**Ercc6l DNA excision repair protein ERCC-6-like, Mus musculus**

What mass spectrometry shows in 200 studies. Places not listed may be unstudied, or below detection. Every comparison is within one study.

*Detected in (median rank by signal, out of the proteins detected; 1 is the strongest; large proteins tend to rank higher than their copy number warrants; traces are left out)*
B16-F10 cells	#910 of 7400 (1 study)
MH22a cells	#880 of 6300 (1 study)
spermatogonia	#930 of 5900 (2 studies, 650 to 1200)
immortalized macrophages	#910 of 4900 (1 study)
B cells	#1400 of 7500 (1 study)
full-grown oocytes	#1100 of 4200 (1 study)
embryo head	#1400 of 7400 (1 study)
ML-1 cells	#1400 of 7000 (1 study)
E0771 cells	#1400 of 6000 (1 study)
reticulocytes	#830 of 2000 (1 study)
posterior presomitic mesoderm	#1600 of 7400 (1 study)
anterior presomitic mesoderm	#1600 of 7500 (1 study)
bone marrow monocytes	#1200 of 4100 (1 study)
mini-oocytes	#1500 of 6000 (1 study)
blood myeloid cells	#1500 of 6000 (1 study)
somites	#1700 of 7500 (1 study)
head	#1500 of 5800 (1 study)
blood progenitor cells	#1900 of 8300 (1 study)
embryo	#1600 of 5700 (1 study)
induced regulatory T cells	#1300 of 3800 (1 study)
MPC3 cells	#1100 of 2500 (1 study)
MutuDC cells	#1800 of 6400 (1 study)
Ba/F3 cells	#1600 of 5300 (2 studies, 1300 to 1900)
spinal cord neural stem cells	#1700 of 5400 (1 study)
bone marrow pro/pre-B cells	#1500 of 4200 (1 study)
B16 cells	#1800 of 5600 (1 study)
Th2 cells	#2100 of 7200 (2 studies, 1700 to 2500)
cytotoxic T cells	#2000 of 6600 (5 studies, 720 to 3200)
NIH-3T3 cells	#1900 of 5700 (5 studies, 430 to 3200)
colon epithelial cells	#2000 of 6200 (2 studies, 1600 to 2400)
neural stem cells	#2000 of 6200 (2 studies, 1900 to 2100)
CLU177 cells	#1600 of 4100 (1 study)
cortical GFP-negative cells	#1700 of 4700 (1 study)
embryonic stem cells	#1900 of 5100 (22 studies, middle half 1400 to 2300)
Th17 cells	#2100 of 6000 (1 study)
spermatocytes	#2300 of 7000 (1 study)
CD8+ T cells	#2300 of 6800 (8 studies, middle half 1500 to 3000)
lymph node T cells	#2300 of 7000 (1 study)
embryonic fibroblasts	#2200 of 6500 (18 studies, middle half 1400 to 3300)
activated CD4+ T cells	#2000 of 4800 (1 study)
IMG microglial cells	#2500 of 7700 (2 studies, 1100 to 3900)
Hepa 1-6 cells	#2500 of 7800 (1 study)
AML cells	#2200 of 5600 (1 study)
retinal progenitor cells	#2000 of 4700 (1 study)
pluripotent stem cells	#2500 of 7000 (1 study)
MIN6 cells	#2800 of 8300 (1 study)
LLC cells	#2300 of 5500 (1 study)
Pfa1 cells	#2000 of 4100 (1 study)
neocortex	#2300 of 5100 (1 study)
lineage-negative bone marrow cells	#2100 of 4000 (1 study)
bone marrow-derived macrophages	#2600 of 6300 (5 studies, 1600 to 3500)
pancreatic epithelial cells	#2400 of 5400 (1 study)
spinal cord macrophages	#3000 of 8400 (1 study)
bone marrow inflammatory monocytes	#2700 of 6700 (1 study)
bone marrow	#3000 of 7600 (2 studies, 2100 to 3900)
γδT17 cells	#2700 of 6100 (1 study)
T cells	#2900 of 6800 (2 studies)
CGR8 cells	#2700 of 6000 (1 study)
muscle satellite cells	#1900 of 2700 (1 study)
activated splenocytes	#2600 of 5000 (1 study)
gastruloids	#2600 of 5000 (1 study)
bone marrow neutrophils	#2400 of 4200 (1 study)
muscle stem cells	#3000 of 6900 (1 study)
hematopoietic progenitor cells	#3000 of 6600 (1 study)
pre-B cells	#2100 of 3100 (1 study)
GT1-7 cells	#2300 of 3700 (1 study)
pelvis	#3000 of 6100 (1 study)
LM3 cells	#2900 of 5800 (1 study)
MEF cells	#2800 of 5100 (1 study)
embryonic cerebral cortex	#2800 of 5300 (1 study)
femur	#3100 of 6200 (1 study)
spleen	#3400 of 7500 (7 studies, 1500 to 5400)
fibroblasts	#3200 of 6400 (2 studies, 2600 to 3800)
fetal liver HSPCs	#2500 of 3800 (1 study)
preCFU-E bone marrow progenitors	#2700 of 4400 (1 study)
forearm bone	#3200 of 6400 (1 study)
cancer-associated fibroblasts	#3000 of 5500 (1 study)
thymus	#3600 of 7800 (3 studies, 2000 to 4100)
Neuro-2a cells	#3500 of 7200 (2 studies, 2900 to 4100)
hepatoma cells	#3900 of 8600 (1 study)
CD4+ T cells	#3500 of 7100 (5 studies, 2100 to 3900)
BV-2 cells	#3300 of 6200 (3 studies, 2600 to 4300)
tenocytes	#3400 of 6200 (1 study)
spinal cord stem cell cultures	#3800 of 7700 (1 study)
lung adenocarcinoma cells	#3300 of 5500 (1 study)
neuroblastoma tumor	#4000 of 8200 (2 studies, 3600 to 4400)
pancreatic cancer organoids	#3200 of 5100 (1 study)
colon (Mus musculus with Citrobacter rodentium)	#3100 of 4700 (1 study)
spinal cord	#3800 of 6900 (1 study)
activated B cells	#4100 of 7800 (2 studies, 3200 to 4900)
C2C12 cells	#3600 of 6100 (2 studies, 3000 to 4200)
mIMCD-3 cells	#3200 of 4700 (1 study)
BMA3.1A7 cells	#3500 of 5500 (1 study)
oocytes	#3300 of 4800 (2 studies, 2700 to 3900)
Hoxb8 progenitor cells	#3300 of 4800 (1 study)
lung fibroblasts	#4000 of 7100 (1 study)
testis	#4600 of 8900 (2 studies, 4200 to 4900)
immortalized bone marrow-derived macrophages	#3900 of 6300 (1 study)
J774A.1 cells	#3900 of 5900 (1 study)
small cell lung cancer cells	#3800 of 5700 (1 study)
RAW264.7 cells	#4000 of 6200 (1 study)
pancreatic cancer cells	#4300 of 7100 (1 study)
N9 microglia	#4100 of 6300 (1 study)
preosteoclasts	#3800 of 5600 (1 study)
NSC-34 cells	#4100 of 6300 (1 study)
kidney	#4400 of 6800 (1 study)
mast cells	#4600 of 6600 (1 study)
colon	#5700 of 9400 (2 studies, 5400 to 6100)
ovary	#5400 of 7900 (1 study)
brain	#6100 of 9400 (1 study)

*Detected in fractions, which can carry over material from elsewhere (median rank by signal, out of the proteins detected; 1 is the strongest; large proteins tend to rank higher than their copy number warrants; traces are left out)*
embryonic stem cells, nucleus	#900 of 4200 (1 study)

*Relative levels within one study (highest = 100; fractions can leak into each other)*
fractions of neural stem cells: cytosol 100, whole 79, nucleus 20
fractions of 4T1 cells: blebbisomes 100, large extracellular vesicles 70, small extracellular vesicles 58, motile vesicles 33, down to 2800 g pellet 22

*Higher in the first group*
activated vs naive — primary B cells from mouse lymph nodes — 29-fold (n=3)
LPS and IL-4 (24 h) vs naive — CD19+ B cells sorted from lymph nodes of adult C57BL/6 mice — 9-fold (n=3)
anti-CD40 (40 h) vs naive — B cells purified from lymph nodes of adult C57BL/6 mice — 9.4-fold (n=3)
anti-CD40 + IL-4 (40 h) vs naive — B cells purified from lymph nodes of adult C57BL/6 mice — 31-fold (n=3)
anti-IgM (40 h) vs naive — B cells purified from lymph nodes of adult C57BL/6 mice — 43-fold (n=3)
anti-IgM + anti-CD40 (40 h) vs naive — B cells purified from lymph nodes of adult C57BL/6 mice — 44-fold (n=3); this study has 2 more such comparisons
T-cadherin siRNA vs control siRNA — C2C12 mouse myotubes — 1.7-fold (n=4)
CD3/CD28 stimulation for 48 h vs not stimulated, Foxk1 knockout — CD8+ T cells from wild-type mice — 12-fold (n=4)
DSS colitis day 10 vs healthy — decellularized extracellular matrix of colon from mice — 3.7-fold (n=5)
wild-type C. rodentium-attached cells (6 dpi) vs uninfected — EpCAM+ colonic epithelial cells sorted from distal colon of C57BL/6 mice — 1.5-fold (n=3)
48 h of epiblast-like cell induction vs untreated — mouse embryonic stem cells (E14TG2a) differentiated towards epiblast-like cells — 1.5-fold (n=4)
72 h vs 0 h — mouse embryonic stem cell-derived gastruloids — 1.5-fold (n=3)
wild-type Citrobacter rodentium infection vs uninfected — intestinal epithelial cells isolated from the colon of mice — 2.7-fold (n=2)
infection with Citrobacter rodentium lacking Map and EspF vs uninfected — intestinal epithelial cells isolated from the colon of mice — 2.1-fold (n=2)
ethanol vs untreated, in wild-type cells — mouse kidney medullary (KM) cells — 3.6-fold (n=3)
ethanol vs untreated, in Bbs4 knockout cells — mouse kidney medullary (KM) cells — 2.2-fold (n=3)
CDAHFD vs regular chow — liver of mice — quantified only in CDAHFD (n=6)
siRNA knockdown vs negative control siRNA — cultured NG2-positive pericytes from mouse skin — 1.7-fold (n=3)
heat stress vs control — mouse RAW264.7 macrophage cells — 1.6-fold (n=3)
IFN-γ and LPS (24 h) vs untreated — mouse RAW264.7 macrophage cell line — 2.2-fold (n=3, technical repeats)

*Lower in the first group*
Eif4a1 knockout vs wild type — splenic B cells from Cd23-cre mice activated for 24 h on CD40L-expressing feeder cells with IL-4 — 1.9-fold (n=3)
Myc knockout vs control — splenic follicular B cells from mice, sorted and activated in culture with anti-IgM and IL-4 for 24 h — 1.7-fold (n=3)
rapamycin vs no rapamycin, both with anti-IgM + anti-CD40 + IL-4 — primary B cells from mouse lymph nodes, activated in culture — 5.4-fold (n=3)
quizartinib (24 h) vs untreated — mouse Ba/F3 cells expressing FLT3-ITD with the insertion in the juxtamembrane domain — 1.8-fold (n=4)
leukemia with heterozygous mutant IL7R vs control pro/pre-B cells — sorted CD45-intermediate B220-intermediate IgM-negative pro- and pre-B cell precursors from bone marrow of mice — 1.5-fold (n=3)
leukemia with homozygous mutant IL7R vs control pro/pre-B cells — sorted CD45-intermediate B220-intermediate IgM-negative pro- and pre-B cell precursors from bone marrow of mice — 1.6-fold (n=3)
CYLD-deficient vs wild-type, day 3 of reprogramming — mouse embryonic fibroblasts and early iPSC colonies during reprogramming with Yamanaka factors — 1.5-fold (n=3)
XO vs XX wild type — female 1.8 XX mouse embryonic stem cells — 1.8-fold (n=6)
mTOR inhibitor (48 h) vs untreated — mouse E14 embryonic stem cells — 1.6-fold (n=3)
Elp3 knockout vs control, both with 50 nM rapamycin — mouse EPP2 pancreatic cancer cells with doxycycline-induced Cas9 — 1.6-fold (n=5)
50 nM rapamycin (40 h) vs DMSO in Elp3 knockout cells — mouse EPP2 pancreatic cancer cells with doxycycline-induced Cas9 — 1.6-fold (n=5)
Pam3CSK4 (100 ng/mL, 6 h) vs untreated — immortalized bone-marrow-derived macrophages from mice — 2.8-fold (n=3)
Pam3CSK4 priming then transfected Kdo2-lipid A vs untreated — immortalized bone-marrow-derived macrophages from mice — 2.8-fold (n=3)
differentiated enterocyte-like state (Wnt inhibition with IWP-2) vs crypt-like state (Wnt stimulation with CHIR99021) — mini-gut organoids grown from mouse Lgr5+ intestinal stem cells in Matrigel — 1.7-fold (n=3)
differentiated (Wnt inhibition, IWP-2) vs crypt-like (Wnt stimulation, CHIR99021) — mini-gut organoids grown in Matrigel from mouse Lgr5+ intestinal stem cells — 1.7-fold (n=3)
32 °C vs 37 °C, both in 350 mOsm/l medium — quiescent primary lung fibroblasts from mice, grown to confluence in culture — 1.3-fold (n=2)
IgE and IL-33 vs untreated — cultured primary mouse mast cells — 1.8-fold (n=4)
IL-4 and IL-33 vs untreated — cultured primary mouse mast cells — 1.8-fold (n=4)
IgE, IL-4 and IL-33 vs untreated — cultured primary mouse mast cells — 2.5-fold (n=4)
Ndufs4 knockout vs non-targeting control — allograft tumors of mouse melanoma cells grown in C57BL/6 mice — 1.8-fold (n=4)
4F mini-oocytes (day 21) vs in vivo fully grown oocytes — oocyte-like cells (mini-oocytes) induced in culture from mouse embryonic stem cells vs fully grown oocytes collected from ovaries of mice — 1.6-fold (n=3)
8F mini-oocytes (day 21) vs in vivo fully grown oocytes — oocyte-like cells (mini-oocytes) induced in culture from mouse embryonic stem cells vs fully grown oocytes collected from ovaries of mice — 1.8-fold (n=3)
RNF185 shRNA knockdown vs empty pLKO vector control — mouse prostate cancer MPC3 cells — 1.5-fold (n=3)
E15.5 vs E14 — neocortex lysate of CD-1 mice — 2.8-fold (n=3)
cycloheximide vs control — mouse NIH/3T3 fibroblasts — 1.9-fold (n=4)
postnatal day 15 vs day 10 — oocytes isolated from mouse ovaries — 1.6-fold (n=6)
4 weeks vs 1 week of age — spleen of C57BL/6J mice — 1.8-fold (n=10)
8 weeks vs 4 weeks of age — spleen of C57BL/6J mice — 1.5-fold (n=10)
fluvastatin pre-treatment vs none, both LPS + IL-4 in normal medium — splenic B cells from adult C57BL/6J mice — 1.8-fold (n=4)
fluvastatin pre-treatment vs none, both LPS + IL-4 in cholesterol-free medium — splenic B cells from adult C57BL/6J mice — 2.2-fold (n=4)

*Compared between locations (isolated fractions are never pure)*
MoVes vs large EVs — extracellular vesicles from mouse 4T1 breast cancer cells — 2-fold lower (n=3)
GFP-positive interneurons vs GFP-negative cells, both sham — Mus musculus — 1.9-fold higher (n=6)
nucleus vs whole cell input — mouse neural stem cells — 3.7-fold lower (n=4)
nucleus vs cytosol — mouse neural stem cells — 4.8-fold lower (n=4)
preCFU-E vs preMegE, both wild type — Mus musculus — 1.8-fold higher (n=3)
thymus vs spleen — Mus musculus — quantified only in thymus (n=3)

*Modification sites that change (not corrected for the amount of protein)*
S1021 phosphorylation (Q8BHK9): JAK2 V617F vs wild-type JAK2, both untreated — mouse Ba/F3 pro-B cells expressing JAK2 — 1.8-fold higher (n=4)
S1080 phosphorylation (Q8BHK9): Ybx1 shRNA knockdown vs non-targeting shRNA — mouse Ba/F3 pro-B cells expressing JAK2 V617F — 1.8-fold higher (n=4)
S14 phosphorylation (Q8BHK9): HBSS starvation (1 h) vs fed DMEM, in ULK1-re-expressing cells — ULK1/ULK2 double knockout mouse embryonic fibroblasts — 1.8-fold higher (n=5)
S852 phosphorylation (Q8BHK9): JAK2 V617F vs wild-type JAK2, both untreated — mouse Ba/F3 pro-B cells expressing JAK2 — 1.5-fold higher (n=4)
S852 phosphorylation (Q8BHK9): Ybx1 shRNA knockdown vs non-targeting shRNA — mouse Ba/F3 pro-B cells expressing JAK2 V617F — 1.5-fold higher (n=4)
S852 phosphorylation (Q8BHK9): HBSS starvation (1 h) vs fed DMEM, in ULK1-re-expressing cells — ULK1/ULK2 double knockout mouse embryonic fibroblasts — 1.6-fold higher (n=5)
S852 phosphorylation (Q8BHK9): etoposide (0.5 µM, 4 h) vs untreated — mouse embryonic stem cells grown in SILAC medium — 1.7-fold lower (n=2)
S852 phosphorylation (Q8BHK9): p38a deletion (4-hydroxytamoxifen) vs ethanol vehicle — mouse mammary tumour cells with a conditional p38a (Mapk14) allele, SILAC-labelled cultures, phosphopeptide-enriched — 1.5-fold lower (n=7)
S852 phosphorylation (Q8BHK9): Fgfr2 lacking exon 18 fused to Bicc1 vs full-length Fgfr2 fused to Bicc1 — mouse NMuMG mammary epithelial cells stably expressing the indicated construct — 1.6-fold higher (n=3)
S859 phosphorylation (Q8BHK9): Ybx1 shRNA knockdown vs non-targeting shRNA — mouse Ba/F3 pro-B cells expressing JAK2 V617F — 1.7-fold higher (n=4)
S864 phosphorylation (Q8BHK9): Ybx1 shRNA knockdown vs non-targeting shRNA — mouse Ba/F3 pro-B cells expressing JAK2 V617F — 2-fold higher (n=4)
S864 phosphorylation (Q8BHK9): etoposide (0.5 µM, 4 h) vs untreated — mouse embryonic stem cells grown in SILAC medium — 6.2-fold lower (n=2)
S980 phosphorylation (Q8BHK9): 4OHT induction of cRAF-ErT2 (2 h) vs non-induced, both with DMSO — Erk1-knockout, Erk2-null mouse embryonic stem cells expressing analogue-sensitive Erk2 Q103A and inducible cRAF-ErT2 — 1.4-fold higher (n=3)
S980 phosphorylation (Q8BHK9): 1-NM-PP1 vs DMSO pretreatment, both with 4OHT induction — Erk1-knockout, Erk2-null mouse embryonic stem cells expressing analogue-sensitive Erk2 Q103A and inducible cRAF-ErT2 — 1.5-fold lower (n=3)
S994 phosphorylation (Q8BHK9): Ybx1 shRNA knockdown vs non-targeting shRNA — mouse Ba/F3 pro-B cells expressing JAK2 V617F — 1.6-fold higher (n=4)
S994 phosphorylation (Q8BHK9): 72 h of epiblast-like cell induction vs untreated — mouse embryonic stem cells (E14TG2a) differentiated towards epiblast-like cells — 3.1-fold higher (n=4)
T1037 phosphorylation (Q8BHK9): Ybx1 shRNA knockdown vs non-targeting shRNA — mouse Ba/F3 pro-B cells expressing JAK2 V617F — 2-fold higher (n=4)
T1073 phosphorylation (Q8BHK9): Ybx1 shRNA knockdown vs non-targeting shRNA — mouse Ba/F3 pro-B cells expressing JAK2 V617F — 2-fold higher (n=4)